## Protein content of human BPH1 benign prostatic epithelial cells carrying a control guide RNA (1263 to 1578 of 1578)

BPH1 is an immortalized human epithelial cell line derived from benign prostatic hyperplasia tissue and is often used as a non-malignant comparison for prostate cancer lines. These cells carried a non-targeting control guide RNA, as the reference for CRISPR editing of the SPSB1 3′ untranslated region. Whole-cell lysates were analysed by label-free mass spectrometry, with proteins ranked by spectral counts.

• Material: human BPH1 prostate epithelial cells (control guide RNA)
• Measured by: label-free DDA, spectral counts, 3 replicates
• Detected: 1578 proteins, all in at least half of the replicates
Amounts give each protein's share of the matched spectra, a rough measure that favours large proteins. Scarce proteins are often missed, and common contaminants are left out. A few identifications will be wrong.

| Gene | Name | Share (ppm) | Found in |
| --- | --- | --- | --- |
| NDUFB7 | NADH dehydrogenase [ubiquinone] 1 beta subcomplex subunit 7 | 110 | 3/3 |
| MYH10 | Myosin-10 | 110 | 3/3 |
| RFC5 | Replication factor C subunit 5 | 110 | 3/3 |
| NUDT5 | ADP-sugar pyrophosphatase | 110 | 3/3 |
| WDR3 | WD repeat-containing protein 3 | 110 | 3/3 |
| ZC3H11A | Zinc finger CCCH domain-containing protein 11A | 110 | 3/3 |
| PPIC | Peptidyl-prolyl cis-trans isomerase C | 110 | 3/3 |
| ERAP1 | Endoplasmic reticulum aminopeptidase 1 | 110 | 3/3 |
| S100A2 | Protein S100-A2 | 110 | 3/3 |
| HCCS | Holocytochrome c-type synthase | 110 | 3/3 |
| SMARCA4 | SMARCA4 isoform 2 | 110 | 3/3 |
| CKMT1A | Creatine kinase U-type, mitochondrial | 110 | 3/3 |
| BOD1L1 | Biorientation of chromosomes in cell division 1 like 1 | 110 | 2/3 |
| DDT | D-dopachrome decarboxylase | 110 | 3/3 |
| MTCH1 | Mitochondrial carrier homolog 1 | 110 | 3/3 |
| TFG | Trafficking from ER to golgi regulator | 110 | 3/3 |
| CSDE1 | Cold shock domain-containing protein E1 | 110 | 3/3 |
| PLD3 | 5'-3' exonuclease PLD3 | 110 | 3/3 |
| PML | Protein PML | 110 | 3/3 |
| SNX3 | Sorting nexin-3 | 110 | 3/3 |
| EPPK1 | Epiplakin | 110 | 3/3 |
| SRP54 | Signal recognition particle subunit SRP54 | 110 | 3/3 |
| TES | Testin | 110 | 3/3 |
| CCDC86 | Coiled-coil domain-containing protein 86 | 110 | 3/3 |
| MRPL47 | Large ribosomal subunit protein uL29m | 110 | 3/3 |
| TRIR | Telomerase RNA component interacting RNase | 110 | 3/3 |
| PRPF3 | U4/U6 small nuclear ribonucleoprotein Prp3 | 110 | 3/3 |
| GLRX3 | Glutaredoxin-3 | 110 | 3/3 |
| MTAP | S-methyl-5'-thioadenosine phosphorylase | 110 | 3/3 |
| SDF4 | 45 kDa calcium-binding protein | 110 | 3/3 |
| SLC25A12 | Electrogenic aspartate/glutamate antiporter SLC25A12, mitochondrial | 110 | 2/3 |
| MKI67 | Proliferation marker protein Ki-67 | 110 | 2/3 |
| FKBP2 | peptidylprolyl isomerase | 110 | 2/3 |
| RCN1 | Reticulocalbin-1 | 110 | 2/3 |
| SNRPGP15 | Putative small nuclear ribonucleoprotein G-like protein 15 | 96 | 2/3 |
| MT1G | Metallothionein-1G | 96 | 2/3 |
| B2M | Beta-2-microglobulin | 95 | 2/3 |
| ACOT8 | Acyl-coenzyme A thioesterase 8 | 95 | 3/3 |
| DDX39A | ATP-dependent RNA helicase DDX39A | 95 | 3/3 |
| MRPL53 | Large ribosomal subunit protein mL53 | 95 | 3/3 |
| GHITM | Growth hormone-inducible transmembrane protein | 95 | 3/3 |
| UQCR10 | Cytochrome b-c1 complex subunit 9 | 95 | 3/3 |
| RAB25 | Ras-related protein Rab-25 | 95 | 3/3 |
| ALDOC | Fructose-bisphosphate aldolase C | 95 | 3/3 |
| GCSH | Glycine cleavage system H protein, mitochondrial | 95 | 3/3 |
| hCG_1984214 | Small ribosomal subunit protein uS17m | 95 | 3/3 |
| DPAGT1 | UDP-N-acetylglucosamine--dolichyl-phosphate N-acetylglucosaminephosphotransferase | 95 | 3/3 |
| SH3BGRL3 | SH3 domain-binding glutamic acid-rich-like protein 3 | 95 | 3/3 |
| PDIA5 | Protein disulfide-isomerase A5 | 95 | 3/3 |
| YARS2 | Tyrosine--tRNA ligase, mitochondrial | 95 | 3/3 |
| NIP7 | 60S ribosome subunit biogenesis protein NIP7 homolog | 95 | 3/3 |
| PRNP | Major prion protein | 95 | 3/3 |
| VPS29 | Vacuolar protein sorting-associated protein 29 | 95 | 3/3 |
| CSTF3 | Cleavage stimulation factor subunit 3 | 95 | 3/3 |
| AGK | Acylglycerol kinase, mitochondrial | 94 | 3/3 |
| EMC7 | Endoplasmic reticulum membrane protein complex subunit 7 | 94 | 3/3 |
| TMEM167A | Protein kish-A | 94 | 3/3 |
| GATD3 | Glutamine amidotransferase-like class 1 domain-containing protein 3, mitochondrial | 94 | 3/3 |
| PDS5A | Sister chromatid cohesion protein PDS5 homolog A | 94 | 3/3 |
| ELOC | Elongin-C | 94 | 3/3 |
| CBX1 | Chromobox protein homolog 1 | 94 | 3/3 |
| PTDSS1 | Phosphatidylserine synthase 1 | 94 | 3/3 |
| ST14 | Suppressor of tumorigenicity 14 protein | 94 | 3/3 |
| CD47 | Leukocyte surface antigen CD47 | 94 | 3/3 |
| HDGFL2 | Hepatoma-derived growth factor-related protein 2 | 94 | 3/3 |
| SACM1L | Phosphatidylinositol-3-phosphatase SAC1 | 94 | 3/3 |
| PIGT | Phosphatidylinositol glycan anchor biosynthesis class T | 94 | 3/3 |
| ARHGDIB | Rho GDP-dissociation inhibitor 2 | 94 | 3/3 |
| MSH6 | DNA mismatch repair protein | 94 | 3/3 |
| NAA10 | N-alpha-acetyltransferase 10 | 94 | 2/3 |
| TJP1 | Zona occludens protein 1 | 94 | 2/3 |
| RPL36AL | Ribosomal protein eL42-like | 94 | 3/3 |
| RAB13 | Ras-related protein Rab-13 | 94 | 3/3 |
| TPBG | Trophoblast glycoprotein | 94 | 3/3 |
| NCOA5 | Nuclear receptor coactivator 5 | 94 | 3/3 |
| NIPSNAP1 | Protein NipSnap homolog 1 | 94 | 3/3 |
| ERAP2 | Endoplasmic reticulum aminopeptidase 2 | 94 | 3/3 |
| NDUFS5 | NADH dehydrogenase [ubiquinone] iron-sulfur protein 5 | 94 | 3/3 |
| CD58 | Lymphocyte function-associated antigen 3 | 94 | 3/3 |
| DR1 | Protein Dr1 | 94 | 3/3 |
| OXSR1 | Serine/threonine-protein kinase OSR1 | 94 | 3/3 |
| CHP1 | Calcineurin B homologous protein 1 | 94 | 3/3 |
| ARPC5 | Actin-related protein 2/3 complex subunit 5 | 94 | 3/3 |
| RPLP2 | Large ribosomal subunit protein P2 | 94 | 3/3 |
| PPP4R3A | Serine/threonine-protein phosphatase 4 regulatory subunit 3A | 94 | 3/3 |
| MRPL41 | Large ribosomal subunit protein mL41 | 94 | 3/3 |
| IVD | Isovaleryl-CoA dehydrogenase, mitochondrial | 94 | 3/3 |
| DNAJA3 | DnaJ homolog subfamily A member 3, mitochondrial | 94 | 3/3 |
| SRP72 | Signal recognition particle subunit SRP72 | 93 | 2/3 |
| YTHDF2 | YTH domain-containing family protein 2 | 93 | 3/3 |
| CEPT1 | Choline/ethanolaminephosphotransferase 1 | 93 | 3/3 |
| A0A994J4D9 | Exosome complex component RRP41 | 93 | 3/3 |
| AFG3L2 | Mitochondrial inner membrane m-AAA protease component AFG3L2 | 93 | 3/3 |
| RPRD1A | Regulation of nuclear pre-mRNA domain-containing protein 1A | 93 | 3/3 |
| RHOC | Rho-related GTP-binding protein RhoC | 93 | 3/3 |
| POLDIP2 | Polymerase delta-interacting protein 2 | 93 | 3/3 |
| TMOD3 | Tropomodulin-3 | 93 | 3/3 |
| NOL7 | U3 small nucleolar RNA-associated protein NOL7 | 93 | 3/3 |
| SERPINB6 | Serpin B6 | 93 | 3/3 |
| DNAJC7 | DnaJ homolog subfamily C member 7 | 93 | 3/3 |
| MRPS31 | Small ribosomal subunit protein mS31 | 93 | 3/3 |
| HMGN1 | Non-histone chromosomal protein HMG-14 | 93 | 3/3 |
| NSA2 | Ribosome biogenesis protein NSA2 homolog | 93 | 3/3 |
| NPC1 | NPC intracellular cholesterol transporter 1 | 93 | 3/3 |
| ITGB6 | Integrin beta-6 | 93 | 3/3 |
| ZC3H14 | Zinc finger CCCH domain-containing protein 14 | 93 | 3/3 |
| ENDOD1 | Endonuclease domain-containing 1 protein | 93 | 3/3 |
| GFPT1 | Glutamine--fructose-6-phosphate aminotransferase [isomerizing] 1 | 93 | 3/3 |
| USP5 | Ubiquitin carboxyl-terminal hydrolase 5 | 93 | 2/3 |
| PWP2 | Periodic tryptophan protein 2 homolog | 93 | 2/3 |
| MFAP1 | Microfibrillar-associated protein 1 | 93 | 2/3 |
| VPS4B | Vacuolar protein sorting-associated protein 4B | 93 | 2/3 |
| WBP11 | WW domain-binding protein 11 | 93 | 2/3 |
| TLN1 | Talin-1 | 93 | 2/3 |
| NCSTN | Nicastrin | 93 | 2/3 |
| PAFAH1B1 | Platelet-activating factor acetylhydrolase IB subunit alpha | 93 | 2/3 |
| PGRMC1 | Membrane-associated progesterone receptor component 1 | 92 | 2/3 |
| CWC15 | Spliceosome-associated protein CWC15 homolog | 92 | 2/3 |
| FAM120A | Constitutive coactivator of PPAR-gamma-like protein 1 | 92 | 2/3 |
| AHNAK2 | Protein AHNAK2 | 92 | 2/3 |
| DAP3 | Small ribosomal subunit protein mS29 | 76 | 2/3 |
| COX7A2 | Cytochrome c oxidase subunit 7A2, mitochondrial | 76 | 2/3 |
| BTF3L4 | Transcription factor BTF3 homolog 4 | 76 | 2/3 |
| ATP5MJ | ATP synthase membrane subunit j | 76 | 2/3 |
| TMEM97 | Sigma intracellular receptor 2 | 76 | 2/3 |
| DRAP1 | Dr1-associated corepressor | 76 | 2/3 |
| PIGU | GPI-anchor transamidase component PIGU | 76 | 2/3 |
| UQCRFS1 | Cytochrome b-c1 complex subunit Rieske, mitochondrial | 76 | 2/3 |
| TRAM1 | Translocating chain-associated membrane protein 1 | 76 | 2/3 |
| SPCS1 | Signal peptidase complex subunit 1 | 76 | 2/3 |
| SCO1 | Protein SCO1 homolog, mitochondrial | 76 | 2/3 |
| MRPL19 | Large ribosomal subunit protein bL19m | 76 | 3/3 |
| RCL1 | RNA 3'-terminal phosphate cyclase-like protein | 76 | 3/3 |
| RAVER1 | Ribonucleoprotein PTB-binding 1 | 76 | 3/3 |
| EMC8 | ER membrane protein complex subunit 8 | 76 | 3/3 |
| DIS3 | Exosome complex exonuclease RRP44 | 76 | 3/3 |
| SOAT1 | Sterol O-acyltransferase 1 | 76 | 3/3 |
| GORASP2 | Golgi reassembly-stacking protein 2 | 76 | 2/3 |
| UTP14A | U3 small nucleolar RNA-associated protein 14 homolog A | 75 | 2/3 |
| RBM27 | RNA-binding protein 27 | 75 | 2/3 |
| POR | NADPH--cytochrome P450 reductase | 75 | 2/3 |
| CAPG | Macrophage-capping protein | 75 | 2/3 |
| NDUFA5 | NADH dehydrogenase [ubiquinone] 1 alpha subcomplex subunit 5 | 75 | 3/3 |
| MRPL4 | Large ribosomal subunit protein uL4m | 75 | 3/3 |
| ACOT7 | Cytosolic acyl coenzyme A thioester hydrolase | 75 | 3/3 |
| CLINT1 | Clathrin interactor 1 | 75 | 3/3 |
| MIX23 | Protein MIX23 | 75 | 3/3 |
| RPA2 | Replication protein A 32 kDa subunit | 75 | 3/3 |
| TOMM22 | Mitochondrial import receptor subunit TOM22 homolog | 75 | 3/3 |
| MCTS1 | Malignant T-cell-amplified sequence 1 | 75 | 3/3 |
| GNA11 | Guanine nucleotide-binding protein subunit alpha-11 | 75 | 3/3 |
| DYNLRB1 | Dynein light chain roadblock-type 1 | 75 | 3/3 |
| GNPNAT1 | Glucosamine 6-phosphate N-acetyltransferase | 75 | 3/3 |
| CMC1 | COX assembly mitochondrial protein homolog | 75 | 3/3 |
| CDK5RAP3 | CDK5 regulatory subunit-associated protein 3 | 75 | 3/3 |
| NAXE | NAD(P)H-hydrate epimerase | 75 | 3/3 |
| DNTTIP2 | Deoxynucleotidyltransferase terminal-interacting protein 2 | 75 | 3/3 |
| PGAM5 | Serine/threonine-protein phosphatase PGAM5, mitochondrial | 75 | 3/3 |
| ECI1 | Enoyl-CoA delta isomerase 1, mitochondrial | 75 | 3/3 |
| MRPS23 | Small ribosomal subunit protein mS23 | 75 | 3/3 |
| GPAA1 | GPI-anchor transamidase component GPAA1 | 75 | 3/3 |
| RBM17 | Splicing factor 45 | 75 | 3/3 |
| UQCC1 | Ubiquinol-cytochrome c reductase complex assembly factor 1 | 75 | 3/3 |
| SGTA | Small glutamine-rich tetratricopeptide repeat-containing protein alpha | 75 | 3/3 |
| SAFB2 | Scaffold attachment factor B2 | 75 | 3/3 |
| SPATS2L | SPATS2-like protein | 75 | 3/3 |
| KIF2A | Kinesin-like protein | 75 | 3/3 |
| MRPL3 | Large ribosomal subunit protein uL3m | 75 | 3/3 |
| VAMP8 | Vesicle-associated membrane protein 8 | 75 | 3/3 |
| KRAS | GTPase KRas | 75 | 3/3 |
| ATL2 | Atlastin-2 | 75 | 3/3 |
| BRD4 | Bromodomain-containing protein 4 | 75 | 3/3 |
| LEMD2 | LEM domain-containing protein 2 | 75 | 3/3 |
| NDUFA2 | NADH dehydrogenase [ubiquinone] 1 alpha subcomplex subunit 2 | 75 | 3/3 |
| NDUFS7 | NADH dehydrogenase [ubiquinone] iron-sulfur protein 7, mitochondrial | 75 | 3/3 |
| GCLM | Glutamate--cysteine ligase regulatory subunit | 75 | 3/3 |
| ACP1 | Low molecular weight phosphotyrosine protein phosphatase | 75 | 3/3 |
| GATAD2A | Transcriptional repressor p66-alpha | 75 | 3/3 |
| PRCP | Lysosomal Pro-X carboxypeptidase | 75 | 3/3 |
| PIGS | Phosphatidylinositol glycan anchor biosynthesis class S | 75 | 3/3 |
| OSBPL8 | Oxysterol-binding protein-related protein 8 | 75 | 3/3 |
| MMGT1 | ER membrane protein complex subunit 5 | 75 | 3/3 |
| RMDN3 | Regulator of microtubule dynamics protein 3 | 75 | 3/3 |
| STAG2 | Cohesin subunit SA-2 | 75 | 3/3 |
| SIGMAR1 | Sigma non-opioid intracellular receptor 1 | 75 | 3/3 |
| ADH5 | Alcohol dehydrogenase class-3 | 75 | 2/3 |
| NFS1 | Cysteine desulfurase | 74 | 2/3 |
| CRYBG1 | Beta/gamma crystallin domain-containing protein 1 | 74 | 2/3 |
| PKP3 | Plakophilin-3 | 74 | 2/3 |
| SMCHD1 | Structural maintenance of chromosomes flexible hinge domain-containing protein 1 | 74 | 2/3 |
| KIF23 | Kinesin-like protein | 74 | 2/3 |
| HSPA4L | Heat shock 70 kDa protein 4L | 74 | 2/3 |
| BOP1 | Ribosome biogenesis protein BOP1 | 74 | 2/3 |
| SCAMP1 | Secretory carrier-associated membrane protein 1 | 74 | 2/3 |
| NCBP2 | Nuclear cap-binding protein subunit 2 | 74 | 2/3 |
| EXOSC8 | Exosome complex component RRP43 | 74 | 2/3 |
| NDC1 | Nucleoporin NDC1 | 74 | 2/3 |
| BPNT2 | Golgi-resident adenosine 3',5'-bisphosphate 3'-phosphatase | 74 | 2/3 |
| SEC31A | Protein transport protein Sec31A | 74 | 2/3 |
| DENR | Density-regulated protein | 74 | 2/3 |
| UBE2D3 | Ubiquitin-conjugating enzyme E2 D3 | 74 | 2/3 |
| SEC24C | Protein transport protein Sec24C | 74 | 2/3 |
| SMARCC2 | SWI/SNF related, matrix associated, actin dependent regulator of chromatin subfamily c member 2 | 74 | 2/3 |
| PPAN-P2RY11 | HCG2039996 | 74 | 2/3 |
| RBM12 | RNA-binding protein 12 | 74 | 2/3 |
| DNAJC10 | DnaJ homolog subfamily C member 10 | 74 | 2/3 |
| GPX8 | Probable glutathione peroxidase 8 | 74 | 2/3 |
| CNP | 2',3'-cyclic-nucleotide 3'-phosphodiesterase | 74 | 2/3 |
| WDR18 | WD repeat-containing protein 18 | 74 | 2/3 |
| SAMM50 | Sorting and assembly machinery component 50 homolog | 74 | 2/3 |
| EEF1A2 | Elongation factor 1-alpha | 57 | 2/3 |
| SDHC | Succinate dehydrogenase cytochrome b560 subunit, mitochondrial | 57 | 2/3 |
| TSPO | Translocator protein | 57 | 2/3 |
| PPP1CC | Serine/threonine-protein phosphatase PP1-gamma catalytic subunit | 57 | 2/3 |
| ZC3HAV1 | Zinc finger CCCH-type containing, antiviral 1 | 57 | 2/3 |
| HNRNPLL | Heterogeneous nuclear ribonucleoprotein L-like | 57 | 2/3 |
| APP | Amyloid-beta precursor protein | 57 | 2/3 |
| TSPAN3 | Tetraspanin-3 | 57 | 2/3 |
| YTHDF3 | YTH domain-containing family protein | 57 | 2/3 |
| CTR9 | RNA polymerase-associated protein CTR9 homolog | 57 | 2/3 |
| ORMDL1 | ORM1-like protein | 57 | 2/3 |
| PDCD10 | Programmed cell death protein 10 | 57 | 2/3 |
| MRPL22 | Large ribosomal subunit protein uL22m | 57 | 2/3 |
| METAP1 | Methionine aminopeptidase 1 | 57 | 2/3 |
| SMC4 | Structural maintenance of chromosomes protein 4 | 56 | 3/3 |
| PICALM | Phosphatidylinositol-binding clathrin assembly protein | 56 | 3/3 |
| RACGAP1 | Rac GTPase-activating protein 1 | 56 | 3/3 |
| PFN2 | Profilin-2 | 56 | 3/3 |
| ACSL4 | Long-chain-fatty-acid--CoA ligase 4 | 56 | 3/3 |
| CPSF3 | Cleavage and polyadenylation specificity factor subunit 3 | 56 | 3/3 |
| IMP3 | U3 small nucleolar ribonucleoprotein protein IMP3 | 56 | 3/3 |
| YY1 | Transcriptional repressor protein YY1 | 56 | 3/3 |
| HSPBP1 | Hsp70-binding protein 1 | 56 | 3/3 |
| ERLIN1 | Erlin-1 | 56 | 3/3 |
| PTTG1IP | Pituitary tumor-transforming gene 1 protein-interacting protein | 56 | 3/3 |
| RFC3 | Replication factor C subunit 3 | 56 | 3/3 |
| DRG1 | Developmentally-regulated GTP-binding protein 1 | 56 | 3/3 |
| TMX2 | Thioredoxin-related transmembrane protein 2 | 56 | 3/3 |
| NPM3 | Nucleoplasmin-3 | 56 | 3/3 |
| ARF5 | ADP-ribosylation factor 5 | 56 | 3/3 |
| LSM14B | LSM family member 14B | 56 | 3/3 |
| NDUFA6 | NADH dehydrogenase [ubiquinone] 1 alpha subcomplex subunit 6 | 56 | 3/3 |
| RBX1 | E3 ubiquitin-protein ligase RBX1 | 56 | 3/3 |
| SYPL1 | Synaptophysin like 1 | 56 | 3/3 |
| EML4 | Echinoderm microtubule-associated protein-like 4 | 56 | 3/3 |
| NUP54 | 54 kDa nucleoporin | 56 | 3/3 |
| MT-ATP6 | ATP synthase F(0) complex subunit a | 56 | 3/3 |
| IGF2R | Cation-independent mannose-6-phosphate receptor | 56 | 3/3 |
| MLEC | Malectin | 56 | 3/3 |
| WRNIP1 | ATPase WRNIP1 | 56 | 3/3 |
| GGH | Gamma-glutamyl hydrolase | 56 | 3/3 |
| CLIC4 | Chloride intracellular channel protein 4 | 56 | 3/3 |
| DDX23 | Probable ATP-dependent RNA helicase DDX23 | 56 | 3/3 |
| LAMTOR1 | Ragulator complex protein LAMTOR1 | 56 | 3/3 |
| NDUFV2 | NADH dehydrogenase [ubiquinone] flavoprotein 2, mitochondrial | 56 | 3/3 |
| NDUFA12 | NADH dehydrogenase [ubiquinone] 1 alpha subcomplex subunit 12 | 56 | 3/3 |
| YIPF5 | Protein YIPF5 | 56 | 3/3 |
| ERGIC1 | Endoplasmic reticulum-Golgi intermediate compartment protein 1 | 56 | 3/3 |
| TBRG4 | FAST kinase domain-containing protein 4 | 56 | 3/3 |
| EHD1 | EH domain containing 1 | 56 | 3/3 |
| ADSS2 | Adenylosuccinate synthetase isozyme 2 | 56 | 3/3 |
| GSR | Glutathione reductase, mitochondrial | 56 | 3/3 |
| RTCA | RNA 3'-terminal phosphate cyclase | 56 | 3/3 |
| ACTG1 | Actin, cytoplasmic 2 | 56 | 3/3 |
| NUDCD1 | NudC domain-containing protein 1 | 56 | 3/3 |
| SRM | Spermidine synthase | 56 | 3/3 |
| AP3B1 | AP-3 complex subunit beta-1 | 56 | 3/3 |
| RHOG | Rho-related GTP-binding protein RhoG | 56 | 3/3 |
| ANXA10 | Annexin A10 | 56 | 3/3 |
| MTHFD2 | Bifunctional methylenetetrahydrofolate dehydrogenase/cyclohydrolase, mitochondrial | 56 | 3/3 |
| THOC3 | THO complex subunit 3 | 56 | 3/3 |
| DPM1 | Dolichol-phosphate mannosyltransferase subunit 1 | 56 | 3/3 |
| BRI3BP | BRI3 binding protein | 56 | 2/3 |
| SMNDC1 | Survival of motor neuron-related-splicing factor 30 | 56 | 2/3 |
| DDX52 | Probable ATP-dependent RNA helicase DDX52 | 56 | 2/3 |
| COMT | Catechol O-methyltransferase | 56 | 2/3 |
| PAF1 | RNA polymerase II-associated factor 1 homolog | 56 | 2/3 |
| LNPEP | Leucyl-cystinyl aminopeptidase | 56 | 2/3 |
| HEXA | Beta-hexosaminidase | 56 | 2/3 |
| CUL3 | Cullin-3 | 56 | 2/3 |
| RAD21 | Double-strand-break repair protein rad21 homolog | 56 | 2/3 |
| NDUFV3 | NADH dehydrogenase [ubiquinone] flavoprotein 3, mitochondrial | 56 | 2/3 |
| AKR7A2 | Aflatoxin B1 aldehyde reductase member 2 | 56 | 2/3 |
| SLC25A22 | Mitochondrial glutamate carrier 1 | 56 | 2/3 |
| TMEM41B | Transmembrane protein 41B | 56 | 2/3 |
| IL18 | Interleukin-18 | 56 | 2/3 |
| PCYT1A | choline-phosphate cytidylyltransferase | 56 | 2/3 |
| DPYSL2 | Dihydropyrimidinase-related protein 2 | 56 | 2/3 |
| WLS | Protein wntless homolog | 56 | 2/3 |
| POLR2E | DNA-directed RNA polymerases I, II, and III subunit RPABC1 | 56 | 2/3 |
| DNM1L | Dynamin-1-like protein | 56 | 2/3 |
| LYPLA1 | Acyl-protein thioesterase 1 | 56 | 2/3 |
| MYG1 | MYG1 exonuclease | 55 | 2/3 |
| SAAL1 | Protein SAAL1 | 55 | 2/3 |
| RDX | Radixin | 55 | 2/3 |
| RANBP3 | Ran-binding protein 3 | 55 | 2/3 |
| CKAP5 | Cytoskeleton-associated protein 5 | 55 | 2/3 |
| NDUFB9 | NADH dehydrogenase [ubiquinone] 1 beta subcomplex subunit 9 | 55 | 2/3 |
| ALDH2 | Aldehyde dehydrogenase, mitochondrial | 55 | 2/3 |
| CPNE1 | Copine-1 | 55 | 2/3 |
| NMT1 | Glycylpeptide N-tetradecanoyltransferase 1 | 55 | 2/3 |
| PDLIM5 | PDZ and LIM domain protein 5 | 55 | 2/3 |
| AGFG1 | Arf-GAP domain and FG repeat-containing protein 1 | 55 | 2/3 |
| NAA50 | N-alpha-acetyltransferase 50 | 55 | 2/3 |
| SRP19 | Signal recognition particle 19 kDa protein | 55 | 2/3 |
| NPLOC4 | Nuclear protein localization protein 4 homolog | 55 | 2/3 |
| HDHD5 | Haloacid dehalogenase-like hydrolase domain-containing 5 | 55 | 2/3 |
| MRPL13 | Large ribosomal subunit protein uL13m | 55 | 2/3 |
| E7ENX8 | ABC-type antigen peptide transporter | 55 | 2/3 |
| MRPL44 | Large ribosomal subunit protein mL44 | 55 | 2/3 |
| DDX56 | Probable ATP-dependent RNA helicase DDX56 | 55 | 2/3 |
| SH3KBP1 | SH3 domain-containing kinase-binding protein 1 | 55 | 2/3 |
| ERMP1 | Endoplasmic reticulum metallopeptidase 1 | 55 | 2/3 |
| TMEM165 | Putative divalent cation/proton antiporter TMEM165 | 55 | 2/3 |
| TIMM44 | Mitochondrial import inner membrane translocase subunit TIM44 | 55 | 2/3 |
| NDUFC2 | NADH dehydrogenase [ubiquinone] 1 subunit C2 | 55 | 2/3 |